== Chlamydomonas reinhardtii CHLRE_16g668150v5 (//unknown protein//) ==

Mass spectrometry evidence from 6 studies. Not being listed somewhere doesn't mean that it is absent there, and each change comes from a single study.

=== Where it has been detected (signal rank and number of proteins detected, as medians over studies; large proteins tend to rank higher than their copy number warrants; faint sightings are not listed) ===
* cultured cells; no. 2400 of 5300 (5 studies, 1500 to 2500)

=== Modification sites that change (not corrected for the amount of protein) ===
* S401 phosphorylation (CHLRE_16g668150v5): Chlamydomonas reinhardtii cells grown photoautotrophically in TP medium (strains CC-124, CC-125 and CC-4375 IFT46::YFP); high light for 24 h vs normal light: 3.1× higher (n=12)
* S408 phosphorylation (CHLRE_16g668150v5): Chlamydomonas reinhardtii cells grown photoautotrophically in TP medium (strains CC-124, CC-125 and CC-4375 IFT46::YFP); high light for 24 h vs normal light: 2.3× higher (n=12)